Clpx (ATP-dependent clpX-like chaperone, mitochondrial), Rattus norvegicus

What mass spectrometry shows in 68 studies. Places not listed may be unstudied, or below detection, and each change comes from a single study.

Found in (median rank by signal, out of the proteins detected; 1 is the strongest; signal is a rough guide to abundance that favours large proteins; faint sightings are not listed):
- R28 cells [rank 300 of 4200 (1 study)]
- INS-1E cells [rank 980 of 10000 (1 study)]
- atrial cardiomyocytes [rank 780 of 4400 (1 study)]
- kidney tubules [rank 1000 of 5900 (1 study)]
- left ventricle [rank 990 of 5400 (1 study)]
- cardiomyocytes [rank 810 of 3500 (4 studies, 430 to 1400)]
- right ventricle [rank 1000 of 5300 (1 study)]
- primitive heart tube [rank 1200 of 7100 (1 study)]
- heart left ventricle [rank 900 of 3300 (4 studies, 570 to 1600)]
- heart [rank 1100 of 4000 (11 studies, middle half 780 to 1400)]
- heart primordium [rank 1500 of 7200 (1 study)]
- liver [rank 1000 of 3300 (12 studies, middle half 950 to 1200)]
- neurointermediate lobe of pituitary [rank 1600 of 7400 (2 studies, 1400 to 1700)]
- glomerulus [rank 1400 of 6200 (1 study)]
- Sertoli cells [rank 1200 of 4400 (1 study)]
- right atrium [rank 1500 of 5700 (1 study)]
- spermatocytes [rank 1300 of 4300 (1 study)]
- left atrium [rank 1500 of 5600 (1 study)]
- heart ventricle [rank 960 of 2100 (1 study)]
- INS-1 832/13 cells [rank 1300 of 3200 (1 study)]
- frontal cortex [rank 1900 of 6700 (1 study)]
- kidney [rank 1500 of 4000 (6 studies, 1100 to 2000)]
- INS-1 cells [rank 1700 of 5000 (1 study)]
- astrocytes [rank 1500 of 3700 (1 study)]
- bone marrow mesenchymal stromal cells [rank 2200 of 7300 (1 study)]
- cortical neurons [rank 1700 of 4700 (1 study)]
- RCS cells [rank 1500 of 3400 (1 study)]
- prostate [rank 1600 of 3900 (1 study)]
- cultured neuronal cells [rank 2200 of 6300 (1 study)]
- NR8383 cells [rank 2200 of 6000 (1 study)]
- lateral septum [rank 1800 of 3800 (1 study)]
- PC12 cells [rank 1800 of 3700 (2 studies, 1100 to 2500)]
- spermatids [rank 1900 of 4200 (1 study)]
- cardiomyocyte-neuron co-culture [rank 1600 of 2500 (1 study)]
- cerebellum molecular layer [rank 2300 of 5100 (1 study)]
- testis [rank 1800 of 3000 (4 studies, 1700 to 3000)]
- submandibular gland [rank 2300 of 4700 (1 study)]
- spleen [rank 1800 of 2600 (1 study)]
- cerebellar white matter [rank 2400 of 4900 (1 study)]
- nucleus accumbens [rank 2500 of 4600 (1 study)]
- cardiac fibroblasts [rank 1900 of 2800 (1 study)]
- hippocampus [rank 2900 of 5600 (5 studies, 2600 to 3100)]
- spinal cord [rank 3100 of 6200 (3 studies, 2500 to 3800)]
- oligodendrocyte precursor cells [rank 2400 of 3400 (1 study)]

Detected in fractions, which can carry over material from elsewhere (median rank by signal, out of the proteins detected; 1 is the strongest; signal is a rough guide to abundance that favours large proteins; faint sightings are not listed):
- INS-1E cells, membranes [rank 360 of 9300 (1 study)]
- right ventricle, mitochondria [rank 470 of 2500 (1 study)]
- frontal cortex, synaptosomes [rank 1300 of 6700 (1 study)]
- INS-1E cells, nucleus [rank 1700 of 9300 (1 study)]

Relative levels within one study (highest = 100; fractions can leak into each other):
- left ventricle 100, right ventricle 100, left atrium 53, right atrium 49
- liver 100, kidney 74, heart 56, skeletal muscle 30, down to lung 12
- kidney 100, testis 44, skeletal muscle 42, lung 26
- fractions of INS-1E cells: membranes 100, whole 34, nucleus 18

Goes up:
- 7-day myotubes vs undifferentiated myoblasts — membrane-enriched fraction of rat L6 myoblast cell line differentiated into myotubes — 1.4× (n=3)

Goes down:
- Tbx18 transduction vs GFP transduction — neonatal rat ventricular myocytes in culture — 1.3× (n=5)

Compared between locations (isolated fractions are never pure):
- cardiac fibroblasts vs cardiomyocytes — Rattus norvegicus — 2.2× lower (n=3)
- membrane fraction vs total lysate — Rattus norvegicus INS-1E cells — 2.4× higher (n=3)
- nucleus vs total lysate — Rattus norvegicus INS-1E cells — 1.9× lower (n=3)
- kidney vs lung — Rattus norvegicus — 6.8× higher (n=8, technical repeats)
- tubules vs glomeruli, after ex vivo perifusion — Rattus norvegicus — 1.8× higher (n=3)
- left atrium vs left ventricle — heart tissue of rats — 1.9× lower (n=3)
- liver vs brain — Rattus norvegicus — 7.3× higher (n=8, technical repeats)
- lung vs kidney — Rattus norvegicus — 4× lower (n=4)
- right atrium vs right ventricle — heart tissue of rats — 1.9× lower (n=3)
- leg muscle vs kidney — Rattus norvegicus — 2.2× lower (n=4)
- testis vs liver, both fresh frozen — Rattus norvegicus — 1.9× lower (n=4)
- testis vs kidney — Rattus norvegicus — 2.2× lower (n=4)
- testis vs liver — Rattus norvegicus — 1.7× lower (n=3)